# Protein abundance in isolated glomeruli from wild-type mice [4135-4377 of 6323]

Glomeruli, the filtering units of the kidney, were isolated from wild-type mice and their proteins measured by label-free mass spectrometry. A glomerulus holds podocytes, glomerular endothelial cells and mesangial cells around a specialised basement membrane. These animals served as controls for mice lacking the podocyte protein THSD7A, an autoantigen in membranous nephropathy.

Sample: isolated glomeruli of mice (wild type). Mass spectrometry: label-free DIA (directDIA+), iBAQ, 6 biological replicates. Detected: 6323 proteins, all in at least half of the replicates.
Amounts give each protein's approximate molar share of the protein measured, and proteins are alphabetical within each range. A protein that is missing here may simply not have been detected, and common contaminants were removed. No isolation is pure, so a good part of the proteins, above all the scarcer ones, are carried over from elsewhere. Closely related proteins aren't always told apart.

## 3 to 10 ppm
Acetyl-Coenzyme A acetyltransferase 3 (Acat3); Adhesion G protein-coupled receptor L4 (Adgrl4): annotated in: cell membrane; AFG1-like ATPase (Afg1l): annotated in: mitochondrion; Arf-GAP with GTPase, ANK repeat and PH domain-containing protein 1 (Agap1): annotated in: cytoplasm; Anaphase-promoting complex subunit 4 (Anapc4): annotated in: nucleus; Ankyrin repeat domain-containing protein 13A (Ankrd13a): annotated in: cell membrane and late endosome; Ankyrin repeat domain-containing protein 33B (Ankrd33b); Anoctamin-10 (Ano10): annotated in: cell membrane; Arginase-1 (Arg1): annotated in: cytoplasm and cytoplasmic granule; Rho GTPase-activating protein 10 (Arhgap10): annotated in: cytoplasm and perinuclear region; Protein Atg16l2 (Atg16l2): annotated in: cytoplasm and cytosol; Sodium/potassium-transporting ATPase subunit alpha-2 (Atp1a2): annotated in: membrane and cell membrane; Axin-1 (Axin1): annotated in: cytoplasm and nucleus; Golgin-45 (Blzf1): annotated in: Golgi; Bystin (Bysl): annotated in: cytoplasm and nucleus; Complement component C9 (C9): annotated in: secreted and target cell membrane; E3 ubiquitin-protein ligase CBL-B (Cblb): annotated in: cytoplasm; E3 ubiquitin-protein ligase Hakai (Cbll1): annotated in: nucleus and nucleoplasm; Dual specificity protein phosphatase CDC14A (Cdc14a): annotated in: nucleus and cytoplasm; Cadherin-16 (Cdh16): annotated in: cell membrane; Centrin-2 (Cetn2): annotated in: cytoplasm and cytoskeleton; Centrin-3 (Cetn3): annotated in: cytoplasm and cytoskeleton; CCR4-NOT transcription complex subunit 1 (Cnot1): annotated in: cytoplasm and p-body; Cytochrome c oxidase assembly factor 6 homolog (Coa6): annotated in: mitochondrion; Cytoplasmic polyadenylation element-binding protein 4 (Cpeb4): annotated in: cytoplasm and cell projection; Carboxypeptidase N catalytic chain (Cpn1): annotated in: secreted and extracellular space; Copine-8 (Cpne8); Cleavage and polyadenylation specificity factor subunit 3 (Cpsf3): annotated in: nucleus.
Ketimine reductase mu-crystallin (Crym): annotated in: cytoplasm; Catenin alpha-3 (Ctnna3): annotated in: cytoplasm and cytoskeleton; Pro-cathepsin H (Ctsh): annotated in: lysosome; CXXC-type zinc finger protein 5 (Cxxc5): annotated in: nucleus and cytoplasm; Sterol 26-hydroxylase, mitochondrial (Cyp27a1): annotated in: mitochondrion; Probable ATP-dependent RNA helicase DDX27 (Ddx27): annotated in: nucleus and nucleolus; DENN domain-containing protein 4C (Dennd4c): annotated in: cytoplasmic vesicle membrane and cell membrane; Death-inducer obliterator 1 (Dido1): annotated in: cytoplasm and nucleus; Disks large homolog 5 (Dlg5): annotated in: cell junction and cell membrane; DNA (cytosine-5)-methyltransferase 3A (Dnmt3a): annotated in: nucleus and chromosome; Dedicator of cytokinesis protein 5 (Dock5): annotated in: cytoplasm and cell membrane; Probable E3 ubiquitin-protein ligase DTX3 (Dtx3): annotated in: cytoplasm; Transcription factor E2F4 (E2f4): annotated in: nucleus; Eosinophil cationic protein 1 (Ear1): annotated in: cytoplasmic granule; Eosinophil cationic protein 2 (Ear2): annotated in: cytoplasmic granule; EF-hand domain-containing protein D1 (Efhd1): annotated in: mitochondrion; Egl nine homolog 1 (Egln1): annotated in: cytoplasm and nucleus; Histone-lysine N-methyltransferase EHMT2 (Ehmt2): annotated in: nucleus and chromosome; Translation initiation factor eIF2B subunit beta (Eif2b2): annotated in: cytoplasm and cytosol; Elongator complex protein 4 (Elp4): annotated in: cytoplasm and nucleus; Protein 4.1 (Epb41): annotated in: nucleus and cytoplasm; GTPase Era, mitochondrial (Eral1): annotated in: mitochondrion; Transcription factor ETV6 (Etv6): annotated in: nucleus; Exocyst complex component 2 (Exoc2): annotated in: midbody and midbody ring; F-box only protein 22 (Fbxo22): annotated in: cytoplasm and myofibril; Filamin A-interacting protein 1-like (Filip1l): annotated in: cytoplasm and membrane; FYVE and coiled-coil domain-containing protein 1 (Fyco1): annotated in: cytoplasmic vesicle and autophagosome; Glucose-fructose oxidoreductase domain-containing protein 2 (Gfod2): annotated in: secreted and extracellular space.
GRB10-interacting GYF protein 2 (Gigyf2); Uncharacterized protein C7orf57 homolog (Gm11992); Nucleolar GTP-binding protein 2 (Gnl2): annotated in: nucleus and nucleolus; General transcription factor 3C polypeptide 1 (Gtf3c1): annotated in: nucleus; Histidine--tRNA ligase, mitochondrial (Hars2): annotated in: mitochondrion; Homocysteine-responsive endoplasmic reticulum-resident ubiquitin-like domain member 2 protein (Herpud2): annotated in: membrane; Immunoglobulin kappa variable 6-32 (Igkv6-32); 2-hydroxyacyl-CoA lyase 2 (Ilvbl): annotated in: endoplasmic reticulum; Insulin receptor substrate 1 (Irs1): annotated in: cytoplasm and nucleus; Kinesin-like protein KIFC3 (Kifc3): annotated in: cytoplasm and cytoskeleton; Keratin, type I cytoskeletal 18 (Krt18): annotated in: nucleus and cytoplasm; Leukocyte receptor cluster member 1 homolog (Leng1); Protein lin-37 homolog (Lin37); Leiomodin-1 (Lmod1): annotated in: cytoplasm and myofibril; Leucine-rich repeat and WD repeat-containing protein 1 (LRWD1): annotated in: nucleus and chromosome; LysM and putative peptidoglycan-binding domain-containing protein 2 (Lysmd2); Transcription factor MafG (Mafg): annotated in: nucleus; Dual specificity mitogen-activated protein kinase kinase 3 (Map2k3); Dual specificity mitogen-activated protein kinase kinase 6 (Map2k6): annotated in: nucleus and cytoplasm; Mitogen-activated protein kinase kinase kinase kinase 2 (Map4k2): annotated in: cytoplasm and basolateral cell membrane; Large ribosomal subunit protein uL16m (Mrpl16): annotated in: mitochondrion; Large ribosomal subunit protein bL35m (Mrpl35): annotated in: mitochondrion; Large ribosomal subunit protein mL49 (Mrpl49): annotated in: mitochondrion; Large ribosomal subunit protein mL65 (Mrps30): annotated in: mitochondrion; Myocardin-related transcription factor B (Mrtfb): annotated in: nucleus; Protein misato homolog 1 (Msto1): annotated in: mitochondrion and cytoplasm; Bifunctional methylenetetrahydrofolate dehydrogenase/cyclohydrolase 2, mitochondrial (Mthfd2l): annotated in: mitochondrion; Translation initiation factor IF-3, mitochondrial (Mtif3): annotated in: mitochondrion.
NADH dehydrogenase [ubiquinone] 1 alpha subcomplex assembly factor 3 (Ndufaf3): annotated in: nucleus and mitochondrion; NFATC2-interacting protein (Nfatc2ip): annotated in: nucleus and cytoplasm; Nuclear factor 1 A-type (Nfia): annotated in: nucleus; 7-methylguanosine phosphate-specific 5'-nucleotidase (Nt5c3b): annotated in: cytoplasm; Nuclear pore complex protein Nup133 (Nup133): annotated in: nucleus and nuclear pore complex; Oxidoreductase-like domain-containing protein 1 (Oxld1); Prolyl 3-hydroxylase 1 (P3h1): annotated in: endoplasmic reticulum and secreted; Platelet-activating factor acetylhydrolase 2, cytoplasmic (Pafah2): annotated in: cytoplasm and membrane; Polyadenylate-binding protein-interacting protein 1 (Paip1): annotated in: cytoplasm; Poly(A) polymerase alpha (Papola): annotated in: nucleus; Protein mono-ADP-ribosyltransferase PARP3 (Parp3): annotated in: nucleus and chromosome; Sister chromatid cohesion protein PDS5 homolog B (Pds5b): annotated in: nucleus; Phytanoyl-CoA dioxygenase, peroxisomal (Phyh): annotated in: peroxisome; Phosphatidylinositol 4-kinase type 2-alpha (Pi4k2a): annotated in: Golgi and membrane raft; Group IIE secretory phospholipase A2 (Pla2g2e): annotated in: secreted and cytoplasm; Phospholipase A-2-activating protein (Plaa): annotated in: nucleus and cytoplasm; Plexin-A1 (Plxna1): annotated in: cell membrane; Peptidyl-prolyl cis-trans isomerase-like 4 (Ppil4): annotated in: nucleus; Serine/threonine-protein phosphatase 4 regulatory subunit 1 (Ppp4r1); Serine/threonine-protein phosphatase 5 (Ppp5c): annotated in: nucleus and cytoplasm; Serine/threonine-protein phosphatase 6 regulatory subunit 1 (Ppp6r1): annotated in: cytoplasm; 5'-AMP-activated protein kinase subunit beta-1 (Prkab1); Proline-rich protein 3 (Prr3); Protein PRRC2C (Prrc2c): annotated in: cytoplasm and stress granule; Proteasome subunit beta type-8 (Psmb8): annotated in: cytoplasm and nucleus; Parathyroid hormone/parathyroid hormone-related peptide receptor (Pth1r): annotated in: cell membrane; R3H domain-containing protein 2 (R3hdm2): annotated in: nucleus; Ral GTPase-activating protein subunit beta (Ralgapb).
Rap1 GTPase-GDP dissociation stimulator 1 (Rap1gds1): annotated in: cytoplasm and cytosol; Probable arginine--tRNA ligase, mitochondrial (Rars2): annotated in: mitochondrion; Ral guanine nucleotide dissociation stimulator-like 2 (Rgl2); Inactive rhomboid protein 1 (Rhbdf1): annotated in: endoplasmic reticulum and Golgi; Ras and Rab interactor 2 (Rin2): annotated in: cytoplasm; E3 ubiquitin-protein ligase Rnf220 (Rnf220): annotated in: cytoplasm and nucleus; E3 ubiquitin-protein ligase RNF31 (Rnf31): annotated in: cytoplasm; Ribonuclease P protein subunit p30 (Rpp30): annotated in: nucleus and nucleolus; Serine/Arginine-related protein 53 (Rsrc1): annotated in: nucleus and cytoplasm; SR-related CTD-associated factor 11 (Scaf11); Sciellin (Scel): annotated in: cytoplasm and membrane; Retinoid-inducible serine carboxypeptidase (Scpep1): annotated in: secreted; Protein adenylyltransferase SelO, mitochondrial (Selenoo): annotated in: mitochondrion; Actin-histidine N-methyltransferase (Setd3): annotated in: cytoplasm and nucleus; SH2 domain-containing protein 4A (Sh2d4a): annotated in: cytoplasm; SNF-related serine/threonine-protein kinase (Snrk): annotated in: nucleus; Spindlin interactor and repressor of chromatin-binding protein (Spindoc): annotated in: nucleus and chromosome; Signal transducer and activator of transcription 1 (Stat1): annotated in: cytoplasm and nucleus; Spermatid perinuclear RNA-binding protein (Strbp): annotated in: cytoplasm and cytoskeleton; Sin3 histone deacetylase corepressor complex component SDS3 (Suds3): annotated in: nucleus; Transcription initiation factor TFIID subunit 8 (Taf8): annotated in: nucleus and cytoplasm; TBC1 domain family member 20 (Tbc1d20): annotated in: membrane; TBC1 domain family member 22A (Tbc1d22a); TBC1 domain family member 4 (Tbc1d4): annotated in: cytoplasm; Mitochondrial import inner membrane translocase subunit Tim21 (Timm21): annotated in: mitochondrion; E3 ubiquitin-protein ligase TM129 (Tmem129): annotated in: endoplasmic reticulum; Thioredoxin-related transmembrane protein 2 (Tmx2): annotated in: endoplasmic reticulum and mitochondrion; Transportin-1 (Tnpo1): annotated in: cytoplasm and nucleus.
E3 ubiquitin ligase TRAF3IP2 (Traf3ip2); Thyroid hormone receptor interactor 11 (Trip11); Thioredoxin-like protein 4B (Txnl4b): annotated in: nucleus; U2 snRNP-associated SURP motif-containing protein (U2surp): annotated in: nucleus; Ufm1-specific protease 1 (Ufsp1): annotated in: cytoplasm and cytosol; Spermatogenesis-defective protein 39 homolog (Vipas39): annotated in: cytoplasm and cytoplasmic vesicle; Vacuolar protein sorting-associated protein 53 homolog (Vps53): annotated in: Golgi and endosome membrane; Vesicle transport through interaction with t-SNAREs homolog 1A (Vti1a): annotated in: Golgi; WD repeat and FYVE domain-containing protein 3 (Wdfy3): annotated in: nucleus and cytoplasm; WD repeat-containing protein 26 (Wdr26): annotated in: cytoplasm and nucleus; Protein Wiz (Wiz): annotated in: nucleus; X-ray repair cross-complementing protein 6 (Xrcc6): annotated in: nucleus and chromosome; YEATS domain-containing protein 4 (Yeats4): annotated in: nucleus; Zinc finger and BTB domain-containing protein 44 (Zbtb44): annotated in: nucleus; Zinc finger protein 280C (Znf280c): annotated in: nucleus.

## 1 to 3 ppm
Golgi resident protein GCP60 (Acbd3): annotated in: Golgi and mitochondrion; Acetyl-coenzyme A synthetase 2-like, mitochondrial (Acss1): annotated in: mitochondrion; 1-acyl-sn-glycerol-3-phosphate acyltransferase delta (Agpat4): annotated in: endoplasmic reticulum; A-kinase anchor protein 13 (Akap13): annotated in: cytoplasm and cytosol; Aminomethyltransferase, mitochondrial (Amt): annotated in: mitochondrion; Anaphase-promoting complex subunit 2 (Anapc2); DCC-interacting protein 13-beta (Appl2): annotated in: early endosome membrane and nucleus; BRCA1-associated protein (Brap): annotated in: cytoplasm; Coiled-coil domain-containing protein 137 (Ccdc137): annotated in: chromosome; Centriole, cilia and spindle-associated protein (Ccsap): annotated in: cytoplasm and cytoskeleton; Cdc42 effector protein 5 (Cdc42ep5): annotated in: endomembrane system and cytoplasm; Death domain-containing protein CRADD (Cradd): annotated in: cytoplasm and nucleus; CTD small phosphatase-like protein 2 (Ctdspl2); Decorin (Dcn): annotated in: secreted and extracellular space; DENN domain-containing protein 5B (Dennd5b): annotated in: membrane; DNA (cytosine-5)-methyltransferase 1 (Dnmt1): annotated in: nucleus and cytoplasm; Dual specificity protein phosphatase 15 (Dusp15): annotated in: cell membrane; Endoplasmic reticulum-Golgi intermediate compartment protein 1 (Ergic1): annotated in: endoplasmic reticulum and Golgi; Ecotropic viral integration site 5 like (Evi5l); Nuclease EXOG, mitochondrial (Exog): annotated in: mitochondrion; Protein FAM219B (Fam219b).
Protein FAM3A (Fam3a): annotated in: secreted; F-box only protein 46 (Fbxo46); Vascular endothelial growth factor receptor 1 (Flt1): annotated in: cell membrane and endosome; GRB2-associated-binding protein 2 (Gab2): annotated in: cytoplasm and cell membrane; GAS2-like protein 1 (Gas2l1): annotated in: cytoplasm and cytoskeleton; GDNF family receptor alpha-2 (Gfra2): annotated in: cell membrane; Guanine nucleotide-binding protein G(i) subunit alpha-3 (Gnai3): annotated in: cytoplasm and cell membrane; Histone deacetylase 5 (Hdac5): annotated in: nucleus and cytoplasm; Ig gamma-1 chain C region, membrane-bound form (Ighg1): annotated in: cell membrane; Immunoglobulin heavy variable 6-6 (Ighv6-6); Protein IMPACT (Impact): annotated in: cytoplasm; Inositol polyphosphate-4-phosphatase type I A (Inpp4a): annotated in: early endosome membrane and recycling endosome membrane; Integrator complex subunit 5 (Ints5): annotated in: nucleus and cytoplasm; IQ domain-containing protein E (Iqce): annotated in: cell projection and cilium membrane; Inter alpha-trypsin inhibitor, heavy chain 4 (Itih4): annotated in: secreted; Junctophilin-2 (Jph2): annotated in: cell membrane and sarcoplasmic reticulum membrane; Large subunit GTPase 1 homolog (Lsg1): annotated in: cytoplasm and endoplasmic reticulum; Microtubule-associated protein 1B (Map1b): annotated in: cytoplasm and cytoskeleton; Acyl-coenzyme A thioesterase MBLAC2 (Mblac2): annotated in: endoplasmic reticulum and cell membrane; DNA replication licensing factor MCM3 (Mcm3): annotated in: nucleus and chromosome; [F-actin]-monooxygenase MICAL3 (Mical3): annotated in: cytoplasm and cell cortex.
E3 ubiquitin-protein ligase Midline-1 (Mid1): annotated in: cytoplasm and cytoskeleton; Phosphatidylinositol-3-phosphate phosphatase MTMR1 (Mtmr1): annotated in: cell membrane and cytoplasm; Phosphatidylinositol-3,5-bisphosphate 3-phosphatase MTMR3 (Mtmr3): annotated in: cytoplasm and cytosol; Myosin light chain 3 (Myl3); Neurocalcin-delta (Ncald); Protein NDRG2 (Ndrg2): annotated in: cytoplasm and perinuclear region; Neurogenic locus notch homolog protein 1 (Notch1): annotated in: cell membrane and late endosome membrane; 28S rRNA (cytosine-C(5))-methyltransferase (Nsun5): annotated in: nucleus and nucleolus; Protein PALS2 (Pals2): annotated in: membrane; Probable proline--tRNA ligase, mitochondrial (Pars2): annotated in: mitochondrion; Protein-L-isoaspartate O-methyltransferase domain-containing protein 2 (Pcmtd2): annotated in: cytoplasm; 1-phosphatidylinositol 3-phosphate 5-kinase (Pikfyve): annotated in: endosome membrane and early endosome membrane; Plastin-1 (Pls1): annotated in: cytoplasm and cell projection; Arginine/serine-rich protein PNISR (Pnisr): annotated in: nucleus; Polyribonucleotide nucleotidyltransferase 1, mitochondrial (Pnpt1): annotated in: cytoplasm and mitochondrion; Polymerase delta-interacting protein 2 (Poldip2): annotated in: mitochondrion and nucleus; Serine/threonine-protein phosphatase 2A 56 kDa regulatory subunit alpha isoform (Ppp2r5a): annotated in: cytoplasm and nucleus; 5'-AMP-activated protein kinase catalytic subunit alpha-2 (Prkaa2): annotated in: cytoplasm and nucleus; Protein kinase C zeta type (Prkcz): annotated in: cytoplasm and endosome; Tyrosine-protein phosphatase non-receptor type 23 (Ptpn23): annotated in: nucleus and cytoplasm; Periodic tryptophan protein 1 homolog (Pwp1): annotated in: nucleus and nucleolus.
Uncharacterized protein CXorf38 homolog (Q8C5K5); Uncharacterized protein C1orf21 homolog (Q8K207); Ran-binding protein 9 (Ranbp9): annotated in: cytoplasm and cell membrane; RNA-binding protein 27 (Rbm27): annotated in: cytoplasm and nucleus; Myotubularin-related protein 5 (Sbf1): annotated in: cytoplasm and perinuclear region; Splicing factor, arginine/serine-rich 19 (Scaf1): annotated in: nucleus; Sec24 related gene family, member D (S. cerevisiae) (Sec24d); Superkiller complex protein 2 (Skic2): annotated in: nucleus and cytoplasm; Mitochondrial outer membrane protein SLC25A46 (Slc25a46): annotated in: mitochondrion; Band 3 anion transport protein (Slc4a1): annotated in: cell membrane and basolateral cell membrane; Probable RNA polymerase II nuclear localization protein SLC7A6OS (Slc7a6os): annotated in: cytoplasm and nucleus; Ankyrin repeat domain-containing protein SOWAHC (Sowahc); Transforming acidic coiled-coil-containing protein 2 (Tacc2): annotated in: cytoplasm and nucleus; Threonine--tRNA ligase 2, cytoplasmic (Tars3): annotated in: cytoplasm and nucleus; Tyrosine-protein kinase receptor Tie-1 (Tie1): annotated in: cell membrane; Toll-like receptor 3 (Tlr3): annotated in: endoplasmic reticulum and endosome membrane; Transmembrane protein 41B (Tmem41b): annotated in: endoplasmic reticulum and endomembrane system; Activating signal cointegrator 1 (Trip4): annotated in: nucleus and cytoplasm; Tumor suppressor candidate gene 1 protein homolog (Tusc1); Ubiquitin-associated protein 1 (Ubap1): annotated in: cytoplasm and cytosol; WD repeat-containing protein 91 (Wdr91): annotated in: early endosome membrane and late endosome membrane.
Zinc finger CCCH domain-containing protein 18 (Zc3h18): annotated in: nucleus; Zinc finger CCCH type containing 7B (Zc3h7b); Zinc finger protein 37 (Zfp37): annotated in: nucleus; Zinc finger protein 740 (Znf740): annotated in: nucleus.